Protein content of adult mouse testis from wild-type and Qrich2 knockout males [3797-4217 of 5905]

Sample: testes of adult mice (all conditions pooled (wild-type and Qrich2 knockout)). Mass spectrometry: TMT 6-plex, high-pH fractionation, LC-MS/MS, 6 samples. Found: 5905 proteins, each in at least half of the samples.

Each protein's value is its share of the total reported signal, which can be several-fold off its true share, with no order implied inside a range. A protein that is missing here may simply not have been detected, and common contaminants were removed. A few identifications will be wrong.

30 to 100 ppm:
symbol	accession	name
4930544D05Rik	J3QJW4	RIKEN cDNA 4930544D05 gene
Abcb9	Q9JJ59	ABC-type oligopeptide transporter ABCB9
Abcc1	O35379	Multidrug resistance-associated protein 1
Acsbg2	Q2XU92	Long-chain-fatty-acid--CoA ligase ACSBG2
Actr1b	Q8R5C5	Beta-centractin
Ada	P03958	Adenosine deaminase
Adad2	Q9D5P4	Adenosine deaminase domain-containing protein 2
Adam18	Q9R157	Disintegrin and metalloproteinase domain-containing protein 18
Afap1	Q80YS6	Actin filament-associated protein 1
Ahctf1	Q8CJF7	Protein ELYS
Alg11	Q3TZM9	GDP-Man:Man(3)GlcNAc(2)-PP-Dol alpha-1,2-mannosyltransferase
Alg2	Q9DBE8	Alpha-1,3/1,6-mannosyltransferase ALG2
Alg9	Q8VDI9	Alpha-1,2-mannosyltransferase ALG9
Alkbh5	Q3TSG4	RNA demethylase ALKBH5
Ambp	Q07456	Protein AMBP
Ankhd1	E9Q1M6	Ankyrin repeat and KH domain containing 1
Apoc1	P34928	Apolipoprotein C-I
Aptx	Q7TQC5	Aprataxin
Arfip1	G5E8V9	Arfaptin-1
Arhgap18	Q8K0Q5	Rho GTPase-activating protein 18
Arl2bp	Q9D385	ADP-ribosylation factor-like protein 2-binding protein
Armc6	Q8BNU0	Armadillo repeat-containing protein 6
Arpc5l	Q9D898	Actin-related protein 2/3 complex subunit 5-like protein
Asb9	Q91ZT8	Ankyrin repeat and SOCS box protein 9
Ascc1	Q9D8Z1	Activating signal cointegrator 1 complex subunit 1
Ash2l	Q91X20	Set1/Ash2 histone methyltransferase complex subunit ASH2
Atg16l1	Q8C0J2	Autophagy-related protein 16-1
Atg5	Q99J83	Autophagy protein 5
Atp11a	P98197	Phospholipid-transporting ATPase IH
Atp11b	Q6DFW5	Phospholipid-transporting ATPase IF
Atp1b2	P14231	Sodium/potassium-transporting ATPase subunit beta-2
Auh	Q9JLZ3	Methylglutaconyl-CoA hydratase, mitochondrial
Aup1	P70295	Lipid droplet-regulating VLDL assembly factor AUP1
B2m	P01887	Beta-2-microglobulin
Bag4	Q8CI61	BAG family molecular chaperone regulator 4
Baz2a	Q91YE5	Bromodomain adjacent to zinc finger domain protein 2A
Bbip1	J3QMK2	BBSome interacting protein 1
Bckdha	P50136	2-oxoisovalerate dehydrogenase subunit alpha, mitochondrial
Bdh1	Q80XN0	D-beta-hydroxybutyrate dehydrogenase, mitochondrial
Becn1	O88597	Beclin-1
Bltp2	Q5SYL3	Bridge-like lipid transfer protein family member 2
Bop1	P97452	Ribosome biogenesis protein BOP1
Borcs5	Q9D920	BLOC-1-related complex subunit 5
Braf	P28028	Serine/threonine-protein kinase B-raf
Brd7	O88665	Bromodomain-containing protein 7
Brd8dc	Q8CDF1	Bromo domain-containing protein
Bri3bp	Q8BXV2	BRI3-binding protein
Bscl2	Q9Z2E9	Seipin
Bub1b	Q9Z1S0	Mitotic checkpoint serine/threonine-protein kinase BUB1 beta
C2cd5	Q7TPS5	C2 domain-containing protein 5
Ca3	P16015	Carbonic anhydrase 3
Camkk2	Q8C078	Calcium/calmodulin-dependent protein kinase kinase 2
Cand2	Q6ZQ73	Cullin-associated NEDD8-dissociated protein 2
Cc2d1a	Q8K1A6	Coiled-coil and C2 domain-containing protein 1A
Ccdc181	Q80ZU5	Coiled-coil domain-containing protein 181
Ccdc30	Q9D5F7	Coiled-coil domain-containing protein 30
Ccz1	Q8C1Y8	Vacuolar fusion protein CCZ1 homolog
Cd2bp2	Q9CWK3	CD2 antigen cytoplasmic tail-binding protein 2
Cd36	Q08857	Platelet glycoprotein 4
Cdc42se1	Q8BHL7	CDC42 small effector protein 1
Cdipt	Q8VDP6	CDP-diacylglycerol--inositol 3-phosphatidyltransferase
Cdk12	Q14AX6	Cyclin-dependent kinase 12
Cdkn1b	P46414	Cyclin-dependent kinase inhibitor 1B
Cep250	Q60952	Centrosome-associated protein CEP250
Cep41	Q99NF3	Centrosomal protein of 41 kDa
Cep43	Q66JX5	Centrosomal protein 43
Cert1	Q9EQG9	Ceramide transfer protein
Cfap410	Q8C6G1	Cilia- and flagella-associated protein 410
Cfap43	E9Q7R9	Cilia- and flagella-associated protein 43
Cfi	Q61129	Complement factor I
Chchd4	Q8VEA4	Mitochondrial intermembrane space import and assembly protein 40
Chd1l	Q9CXF7	Chromodomain-helicase-DNA-binding protein 1-like
Ckap2	Q3V1H1	Cytoskeleton-associated protein 2
Cldn3	Q9Z0G9	Claudin-3
Cnbd2	Q9D5U8	Cyclic nucleotide-binding domain-containing protein 2
Cnot11	Q9CWN7	CCR4-NOT transcription complex subunit 11
Cnot2	Q8C5L3	CCR4-NOT transcription complex subunit 2
Cnot4	Q8BT14	CCR4-NOT transcription complex subunit 4
Cntrl	A2AL36	Centriolin
Col14a1	Q80X19	Collagen alpha-1(XIV) chain
Col4a1	P02463	Collagen alpha-1(IV) chain
Cops7b	Q8BV13	COP9 signalosome complex subunit 7b
Cops8	Q8VBV7	COP9 signalosome complex subunit 8
Cpe	Q00493	Carboxypeptidase E
Cspg4	Q8VHY0	Chondroitin sulfate proteoglycan 4
Cst13	Q80ZN5	Cystatin-13
Cstb	Q62426	Cystatin-B
Cux1	P53564	Homeobox protein cut-like 1
Cwc27	Q3TKY6	Spliceosome-associated protein CWC27 homolog
Cwf19l1	Q8CI33	CWF19-like protein 1
Dars2	Q8BIP0	Aspartate--tRNA ligase, mitochondrial
Dcaf1	Q80TR8	DDB1- and CUL4-associated factor 1
Dcakd	Q8BHC4	Dephospho-CoA kinase domain-containing protein
Ddi2	A2ADY9	Protein DDI1 homolog 2
Ddx3y	Q62095	ATP-dependent RNA helicase DDX3Y
Dennd1a	Q8K382	DENN domain-containing protein 1A
Dennd4c	A6H8H2	DENN domain-containing protein 4C
Desi1	Q9CQT7	Desumoylating isopeptidase 1
Dgat2	Q9DCV3	Diacylglycerol O-acyltransferase 2
Dnai7	Q6TDU8	Dynein axonemal intermediate chain 7
Dnajb2	Q9QYI5	DnaJ homolog subfamily B member 2
Dnajb9	Q9QYI6	DnaJ homolog subfamily B member 9
Dnajc24	Q91ZF0	DnaJ homolog subfamily C member 24
Dpyd	Q8CHR6	Dihydropyrimidine dehydrogenase [NADP(+)]
Dynlrb2	Q9DAJ5	Dynein light chain roadblock-type 2
Ehhadh	Q9DBM2	Peroxisomal bifunctional enzyme
Eif1b/Eif1	Q9CXU9	Eukaryotic translation initiation factor 1b
Eif2s3y	Q9Z0N2	Eukaryotic translation initiation factor 2 subunit 3, Y-linked
Elac2	Q80Y81	Zinc phosphodiesterase ELAC protein 2
Eloa	Q8CB77	Elongin-A
Emc7	Q9EP72	Endoplasmic reticulum membrane protein complex subunit 7
Entpd6	Q3U0P5	Ectonucleoside triphosphate diphosphohydrolase 6
Eny2	Q9JIX0	Transcription and mRNA export factor ENY2
Eqtn	Q9D9V2	Equatorin
Erc1	Q99MI1	ELKS/Rab6-interacting/CAST family member 1
Eri3	Q8C460	ERI1 exoribonuclease 3
Evi5l	H3BL92	Ecotropic viral integration site 5 like
Exoc6	Q3U9D6	Exocyst complex component
Exosc10	P56960	Exosome complex component 10
F12	Q80YC5	Coagulation factor XII
Fabp4	P04117	Fatty acid-binding protein, adipocyte
Fam169a	Q5XG69	Soluble lamin-associated protein of 75 kDa
Fam236d	A0A1B0GSB3	Family with sequence similarity 236, member D
Fam76a	Q922G2	Protein FAM76A
Fam98a	Q3TJZ6	Protein FAM98A
Fbln1	Q08879	Fibulin-1
Fbxl19	Q6PB97	F-box/LRR-repeat protein 19
Fbxo2	Q80UW2	F-box only protein 2
Fbxo4	Q8CHQ0	F-box only protein 4
Fcsk	Q7TMC8	L-fucose kinase
Fer	P70451	Tyrosine-protein kinase Fer
Fkbp14	P59024	Peptidyl-prolyl cis-trans isomerase FKBP14
Flywch1	Q8CI03	FLYWCH-type zinc finger-containing protein 1
Fmo2	Q8K2I3	Dimethylaniline monooxygenase [N-oxide-forming] 2
Fntb	Q8K2I1	Protein farnesyltransferase subunit beta
Fut8	Q9WTS2	Alpha-(1,6)-fucosyltransferase
Fyn	P39688	Tyrosine-protein kinase Fyn
Gabarap	Q9DCD6	Gamma-aminobutyric acid receptor-associated protein
Gar1	Q9CY66	H/ACA ribonucleoprotein complex subunit 1
Gcc1	Q9D4H2	GRIP and coiled-coil domain-containing protein 1
Gcdh	Q60759	Glutaryl-CoA dehydrogenase, mitochondrial
Ggnbp2	Q5SV77	Gametogenetin-binding protein 2
Gid8	Q9D7M1	Glucose-induced degradation protein 8 homolog
Gins4	Q99LZ3	DNA replication complex GINS protein SLD5
Gm11992	Q5SS90	Uncharacterized protein C7orf57 homolog
Gm7073	E9QAS1	Predicted gene 7073
Gpaa1	Q9WTK3	GPI-anchor transamidase component GPAA1
Gpatch8	A2A6A1	G patch domain-containing protein 8
Gpkow	Q56A08	G-patch domain and KOW motifs-containing protein
Grcc10	O35127	Protein C10
Gstt2	Q61133	Glutathione S-transferase theta-2
Gtdc1	Q8BW56	tRNA-queuosine alpha-mannosyltransferase
Gtf3c2	Q8BL74	General transcription factor 3C polypeptide 2
H1-6	Q07133	Histone H1t
Hat1	Q8BY71	Histone acetyltransferase type B catalytic subunit
Hddc2	Q3SXD3	5'-deoxynucleotidase HDDC2
Hdgfl3	Q9JMG7	Hepatoma-derived growth factor-related protein 3
Heatr3	Q8BQM4	HEAT repeat-containing protein 3
Helz	Q6DFV5	Probable helicase with zinc finger domain
Hint2	Q9D0S9	Adenosine 5'-monophosphoramidase HINT2
Hmmr	Q00547	Hyaluronan mediated motility receptor
Hras	Q61411	GTPase HRas
Hscb	Q8K3A0	Iron-sulfur cluster co-chaperone protein HscB
Hspb9	Q9DAM3	Heat shock protein beta-9
Hyal5	Q812F3	Hyaluronidase-5
Iba57	Q8CAK1	Iron-sulfur cluster assembly factor IBA57, mitochondrial
Ift70a1/Ift70b	Q99J38	Intraflagellar transport protein 70A1
Iftap	Q9CQI4	Intraflagellar transport-associated protein
Ilvbl	Q8BU33	2-hydroxyacyl-CoA lyase 2
Inppl1	Q6P549	Phosphatidylinositol 3,4,5-trisphosphate 5-phosphatase 2
Ints11	Q9CWS4	Integrator complex subunit 11
Ints12	Q9D168	Integrator complex subunit 12
Ints4	Q8CIM8	Integrator complex subunit 4
Ip6k1	Q6PD10	Inositol hexakisphosphate kinase 1
Iqce	Q6PCQ0	IQ domain-containing protein E
Isoc1	Q91V64	Isochorismatase domain-containing protein 1
Isy1	Q69ZQ2	Pre-mRNA-splicing factor ISY1 homolog
Itgb5	O70309	Integrin beta-5
Itih2	Q61703	Inter-alpha-trypsin inhibitor heavy chain H2
Itsn2	Q9Z0R6	Intersectin-2
Jagn1	Q5XKN4	Protein jagunal homolog 1
Kank2	Q8BX02	KN motif and ankyrin repeat domain-containing protein 2
Kat7	Q5SVQ0	Histone acetyltransferase KAT7
Kidins220	B2RXL7	Kinase D-interacting substrate of 220 kDa
Kifap3	P70188	Kinesin-associated protein 3
Kifc1	Q9QWT9	Kinesin-like protein KIFC1
Kpna3	O35344	Importin subunit alpha-4
Lactb2	Q99KR3	Endoribonuclease LACTB2
Lamtor1	Q9CQ22	Ragulator complex protein LAMTOR1
Lcn2	P11672	Neutrophil gelatinase-associated lipocalin
Lims1	Q99JW4	LIM and senescent cell antigen-like-containing domain protein 1
Lrrc49	Q91YK0	Leucine-rich repeat-containing protein 49
Lrrc9	Q8CDN9	Leucine-rich repeat-containing protein 9
Lrrfip2	Q91WK0	Leucine-rich repeat flightless-interacting protein 2
Lyplal1	Q3UFF7	Lysophospholipase-like protein 1
Macroh2a1	Q9QZQ8	Core histone macro-H2A.1
Mad1l1	Q9WTX8	Mitotic spindle assembly checkpoint protein MAD1
Mad2l1	Q9Z1B5	Mitotic spindle assembly checkpoint protein MAD2A
Maea	Q4VC33	E3 ubiquitin-protein transferase MAEA
Maged1	Q9QYH6	Melanoma-associated antigen D1
Maip1	Q8BHE8	m-AAA protease-interacting protein 1, mitochondrial
Maoa	Q64133	Amine oxidase [flavin-containing] A
Map7d2	A2AG50	MAP7 domain-containing protein 2
Maz	P56671	Myc-associated zinc finger protein
Mbd3	Q9Z2D8	Methyl-CpG-binding domain protein 3
Mcrip1	Q3UGS4	Mapk-regulated corepressor-interacting protein 1
Mcts2	Q9CQ21	Malignant T-cell-amplified sequence 2
Meaf6	Q2VPQ9	Chromatin modification-related protein MEAF6
Mecp2	Q9Z2D6	Methyl-CpG-binding protein 2
Med20	Q9R0X0	Mediator of RNA polymerase II transcription subunit 20
Med28	Q920D3	Mediator of RNA polymerase II transcription subunit 28
Med29	Q9DB91	Mediator of RNA polymerase II transcription subunit 29
Mgat4f	Q8C0N4	MGAT4 conserved region domain-containing protein
Mid1ip1	Q9CQ20	Mid1-interacting protein 1
Mief1	Q8BGV8	Mitochondrial dynamics protein MID51
Mios	Q8VE19	GATOR2 complex protein MIOS
Mki67	E9PVX6	Proliferation marker protein Ki-67
Mlycd	Q99J39	Malonyl-CoA decarboxylase, mitochondrial
Mocs3	A2BDX3	Adenylyltransferase and sulfurtransferase MOCS3
Mrpl1	Q99N96	Large ribosomal subunit protein uL1m
Mrpl19	Q9D338	Large ribosomal subunit protein bL19m
Mrpl3	Q99N95	Large ribosomal subunit protein uL3m
Mrps23	Q8VE22	Small ribosomal subunit protein mS23
Mrps35	Q8BJZ4	Small ribosomal subunit protein mS35
Mthfsd	D3Z0Q4	Methenyltetrahydrofolate synthase domain-containing protein
Mtpap	Q9D0D3	Poly(A) RNA polymerase, mitochondrial
Mvd	Q99JF5	Diphosphomevalonate decarboxylase
Mycbpap	Q5SUV2	MYCBP-associated protein
Naa38	Q9D2U5	N-alpha-acetyltransferase 38, NatC auxiliary subunit
Naa40	Q8VE10	N-alpha-acetyltransferase 40
Ncor2	Q9WU42	Nuclear receptor corepressor 2
Ndrg2	Q9QYG0	Protein NDRG2
Nectin3	Q9JLB9	Nectin-3
Nek4	Q9Z1J2	Serine/threonine-protein kinase Nek4
Nipsnap1	O55125	Protein NipSnap homolog 1
Nkapl	Q5SZT7	NKAP-like protein
Nme5	Q99MH5	Nucleoside diphosphate kinase homolog 5
Npepl1	Q6NSR8	Probable aminopeptidase NPEPL1
Nptn	P97300	Neuroplastin
Nubp2	Q9R061	Cytosolic Fe-S cluster assembly factor NUBP2
Nudcd2	Q9CQ48	NudC domain-containing protein 2
Nudt2	P56380	Bis(5'-nucleosyl)-tetraphosphatase [asymmetrical]
Nup58	Q8R332	Nucleoporin p58/p45
Nxt1	Q9QZV9	NTF2-related export protein 1
Oaz3	Q9R109	Ornithine decarboxylase antizyme 3
Osbpl11	Q8CI95	Oxysterol-binding protein-related protein 11
Ostf1	Q62422	Osteoclast-stimulating factor 1
Otud6b	Q8K2H2	Deubiquitinase OTUD6B
Pasd1	Q3V0L1	Uncharacterized protein
Pcyox1	Q9CQF9	Prenylcysteine oxidase 1
Pdk2	Q9JK42	[Pyruvate dehydrogenase (acetyl-transferring)] kinase isozyme 2, mitochondrial
Pecr	Q99MZ7	Peroxisomal trans-2-enoyl-CoA reductase
Pelp1	Q9DBD5	Proline-, glutamic acid- and leucine-rich protein 1
Pex13	Q9D0K1	Peroxisomal membrane protein PEX13
Phf2	Q9WTU0	Lysine-specific demethylase PHF2
Pias4	Q9JM05	E3 SUMO-protein ligase PIAS4
Pick1	Q62083	PRKCA-binding protein
Pip4p1	Q3TWL2	Type 1 phosphatidylinositol 4,5-bisphosphate 4-phosphatase
Plaat5	Q9CPX5	Phospholipase A and acyltransferase 5
Plgrkt	Q9D3P8	Plasminogen receptor (KT)
Pnma6e	A0A140LIU8	PNMA family member 6E
Pnpla7	A2AJ88	Patatin-like phospholipase domain-containing protein 7
Polr2g	P62488	DNA-directed RNA polymerase II subunit RPB7
Polr2h	Q923G2	DNA-directed RNA polymerases I, II, and III subunit RPABC3
Polr3e	Q9CZT4	DNA-directed RNA polymerase III subunit RPC5
Pop1	Q9D4G5	Processing of precursor 1, ribonuclease P/MRP family, (S. cerevisiae)
Ppfibp1	Q8C8U0	Liprin-beta-1
Ppp1r12b	Q8BG95	Protein phosphatase 1 regulatory subunit 12B
Ppp1r9a	H3BKQ7	Protein phosphatase 1, regulatory subunit 9A
Ppp2r5e	Q61151	Serine/threonine-protein phosphatase 2A 56 kDa regulatory subunit epsilon isoform
Prkag1	O54950	5'-AMP-activated protein kinase subunit gamma-1
Prps1l1	Q8C5R8	ribose-phosphate diphosphokinase
Prpsap1	Q9D0M1	Phosphoribosyl pyrophosphate synthase-associated protein 1
Prr30	Q9D9B7	Proline-rich protein 30
Psmg1	Q9JK23	Proteasome assembly chaperone 1
Psph	Q99LS3	Phosphoserine phosphatase
Ptbp3	Q8BHD7	Polypyrimidine tract-binding protein 3
Ptcd3	Q14C51	Small ribosomal subunit protein mS39
Ptchd3	Q0EEE2	Patched domain-containing protein 3
Ptp4a2/Ptp4a1	O70274	Protein tyrosine phosphatase type IVA 2
Ptpn12	P35831	Tyrosine-protein phosphatase non-receptor type 12
Pttg1ip	Q8R143	Pituitary tumor-transforming gene 1 protein-interacting protein
Pum1	Q80U78	Pumilio homolog 1
Q9CWU4	Q9CWU4	UPF0690 protein C1orf52 homolog
Qrsl1	Q9CZN8	Glutamyl-tRNA(Gln) amidotransferase subunit A, mitochondrial
Qsox2	Q3TMX7	Sulfhydryl oxidase 2
Rab12	P35283	Ras-related protein Rab-12
Rab23	P35288	Ras-related protein Rab-23
Rab3il1	Q8VDV3	Guanine nucleotide exchange factor for Rab-3A
Rab9a	Q9R0M6	Ras-related protein Rab-9A
Rabac1	Q9Z0S9	Prenylated Rab acceptor protein 1
Ran	P62827	GTP-binding nuclear protein Ran
Ranbp10	Q6VN19	Ran-binding protein 10
Rangrf	Q9JIB0	Ran guanine nucleotide release factor
Rap2b	P61226	Ras-related protein Rap-2b
Rbks	Q8R1Q9	Ribokinase
Rbm10	Q99KG3	RNA-binding protein 10
Rbm7	Q9CQT2	RNA-binding protein 7
Rbms1	Q91W59	RNA-binding motif, single-stranded-interacting protein 1
Rbx1	P62878	E3 ubiquitin-protein ligase RBX1
Rcn3	Q8BH97	Reticulocalbin-3
Rcor3	Q6PGA0	REST corepressor 3
Rel	P15307	Proto-oncogene c-Rel
Rela	Q04207	Transcription factor p65
Rexo5	Q7TSF9	RNA exonuclease 5
Rfc3	Q8R323	Replication factor C subunit 3
Ribc1	Q9D0B8	RIB43A-like with coiled-coils protein 1
Riok3	Q9DBU3	Serine/threonine-protein kinase RIO3
Ripk2	P58801	Receptor-interacting serine/threonine-protein kinase 2
Rmnd1	Q8CI78	Required for meiotic nuclear division protein 1 homolog
Rnaseh2a	Q9CWY8	Ribonuclease H2 subunit A
Rnaset2b/Rnaset2a	C0HKG6	Ribonuclease T2-B
Rnf141	Q99MB7	RING finger protein 141
Rpa2	Q62193	Replication protein A 32 kDa subunit
Rpia	P47968	Ribose-5-phosphate isomerase
Rpl22	P67984	Large ribosomal subunit protein eL22
Rps27l/Rps27	Q6ZWY3	Small ribosomal subunit protein eS27-like
Rps6ka1	P18653	Ribosomal protein S6 kinase alpha-1
Rsrc1	Q9DBU6	Serine/Arginine-related protein 53
Rufy1	Q8BIJ7	RUN and FYVE domain-containing protein 1
Rwdd1	Q9CQK7	RWD domain-containing protein 1
Samd4a	Q8CBY1	Protein Smaug homolog 1
Sdad1	Q80UZ2	Protein SDA1 homolog
Sephs1	Q8BH69	Selenide, water dikinase 1
Septin5	Q9Z2Q6	Septin-5
Serf1	O88892	Small EDRK-rich factor 1
Serpinf1	P97298	Pigment epithelium-derived factor
Sfxn2	Q925N2	Sideroflexin-2
Sh3kbp1	Q8R550	SH3 domain-containing kinase-binding protein 1
Siae	P70665	Sialate O-acetylesterase
Sin3b	Q62141	Paired amphipathic helix protein Sin3b
Sipa1l2	Q80TE4	Signal-induced proliferation-associated 1-like protein 2
Slc12a7	Q9WVL3	Solute carrier family 12 member 7
Slc12a9	Q99MR3	Solute carrier family 12 member 9
Slc25a18/Slc25a22	Q9DB41	Mitochondrial glutamate carrier 2
Slc29a1	Q9JIM1	Equilibrative nucleoside transporter 1
Slc30a1	Q60738	Proton-coupled zinc antiporter SLC30A1
Slc39a10	Q6P5F6	Zinc transporter ZIP10
Slc41a3	Q921R8	Solute carrier family 41 member 3
Slc4a2	P13808	Anion exchange protein 2
Smad2	Q62432	Mothers against decapentaplegic homolog 2
Smarcd2	Q99JR8	SWI/SNF-related matrix-associated actin-dependent regulator of chromatin subfamily D member 2
Smpd4	Q6ZPR5	Sphingomyelin phosphodiesterase 4
Smpdl3b	P58242	Acid sphingomyelinase-like phosphodiesterase 3b
Smtn	Q921U8	Smoothelin
Smyd5	Q3TYX3	Protein-lysine N-trimethyltransferase SMYD5
Snx7	Q9CY18	Sorting nexin-7
Spata24	Q6P926	Spermatogenesis-associated protein 24
Spata3	Q9D9T6	Spermatogenesis-associated protein 3
Spatc1	Q148B6	Speriolin
Specc1	Q5SXY1	Cytospin-B
Speer1j	L7N2A2	Spermatogenesis associated glutamate (E)-rich protein 1J
Spint2	Q9WU03	Kunitz-type protease inhibitor 2
Spmip8	Q6IMH0	Sperm microtubule inner protein 8
Sppl2b	Q3TD49	Signal peptide peptidase-like 2B
Sppl2c	A2A6C4	Signal peptide peptidase-like 2C
Spryd7	Q3TFQ1	SPRY domain-containing protein 7
Ssr4	Q62186	Translocon-associated protein subunit delta
Ssu72	Q9CY97	RNA polymerase II subunit A C-terminal domain phosphatase SSU72
Stard5	Q9EPQ7	StAR-related lipid transfer protein 5
Stau1	A2A5R8	Double-stranded RNA-binding protein Staufen homolog 1
Stpg4	Q9DAG5	Protein STPG4
Stx2	Q00262	Syntaxin-2
Suco	Q8C341	SUN domain-containing ossification factor
Supt4h1b/Supt4h1a	Q9Z199	Transcription elongation factor SPT4-B
Taf10	Q8K0H5	Transcription initiation factor TFIID subunit 10
Tap1	P21958	Antigen peptide transporter 1
Tapbp	Q3U9A3	Tapasin
Tasor2	Q5DTT3	Protein TASOR 2
Tatdn1	Q6P8M1	Deoxyribonuclease TATDN1
Tbc1d22a	Q8R5A6	TBC1 domain family member 22A
Tbc1d8b	A3KGB4	TBC1 domain family member 8B
Tceal3/Tceal5	Q8R0A5	Transcription elongation factor A protein-like 3
Terf1	P70371	Telomeric repeat-binding factor 1
Tex15	F8VPN2	Testis-expressed protein 15
Tex16	Q99MW8	Testis protein TEX16
Tex29	Q9DA77	Testis-expressed protein 29
Tigar	Q8BZA9	Fructose-2,6-bisphosphatase TIGAR
Tlk2	O55047	Serine/threonine-protein kinase tousled-like 2
Tmem109	Q3UBX0	Voltage-gated monoatomic cation channel TMEM109
Tmem165	P52875	Putative divalent cation/proton antiporter TMEM165
Tmem190	Q9D2E9	Transmembrane protein 190
Tmem230	Q8CIB6	Transmembrane protein 230
Tor1aip2	Q8BYU6	Torsin-1A-interacting protein 2
Tp53rkb	Q99PW4	EKC/KEOPS complex subunit Tp53rkb
Tpbgl	Q8C013	Trophoblast glycoprotein-like
Tpd52l1	O54818	Tumor protein D53
Tppp3	Q9CRB6	Tubulin polymerization-promoting protein family member 3
Trappc10	Q3TLI0	Trafficking protein particle complex subunit 10
Trim25	Q61510	E3 ubiquitin/ISG15 ligase TRIM25
Trim47	Q8C0E3	E3 ubiquitin-protein ligase TRIM47
Trip4	Q9QXN3	Activating signal cointegrator 1
Trmt1l	A2RSY6	tRNA (guanine(27)-N(2))-dimethyltransferase
Trmt6	Q8CE96	tRNA (adenine(58)-N(1))-methyltransferase non-catalytic subunit TRM6
Ttc39d	Q0VF76	Tetratricopeptide repeat domain 39D
Ttll10	A4Q9F3	Protein polyglycylase TTLL10
Txnl4a	P83877	Thioredoxin-like protein 4A
Ubap1	Q8BH48	Ubiquitin-associated protein 1
Ubap2	Q91VX2	Ubiquitin-associated protein 2
Ube2s	Q921J4	Ubiquitin-conjugating enzyme E2 S
Ube3c	Q80U95	Ubiquitin-protein ligase E3C
Ubl5	Q9EPV8	Ubiquitin-like protein 5
Ubqln3	Q8C5U9	Ubiquilin-3
Ubr3	Q5U430	E3 ubiquitin-protein ligase UBR3
Vac14	Q80WQ2	Protein VAC14 homolog
Vamp8	O70404	Vesicle-associated membrane protein 8
Vps35l	Q8BWQ6	VPS35 endosomal protein-sorting factor-like
Vps37c	Q8R105	Vacuolar protein sorting-associated protein 37C
Vps41	Q5KU39	Vacuolar protein sorting-associated protein 41 homolog
Vps53	Q8CCB4	Vacuolar protein sorting-associated protein 53 homolog
Wdr43	Q6ZQL4	WD repeat-containing protein 43
Wdr6	Q99ME2	tRNA (34-2'-O)-methyltransferase regulator WDR6
Wdr64	Q9D565	WD repeat-containing protein 64
Wtap	Q9ER69	Pre-mRNA-splicing regulator WTAP
Yap1	P46938	Transcriptional coactivator YAP1
Zc3h4	Q6ZPZ3	Zinc finger CCCH domain-containing protein 4
Zc3h7b	F8VPP8	Zinc finger CCCH type containing 7B
Zfpl1	Q9DB43	Zinc finger protein-like 1
Zfyve26	Q5DU37	Zinc finger FYVE domain-containing protein 26
Znrf2	Q71FD5	E3 ubiquitin-protein ligase ZNRF2
Zwilch	Q8R060	Protein zwilch homolog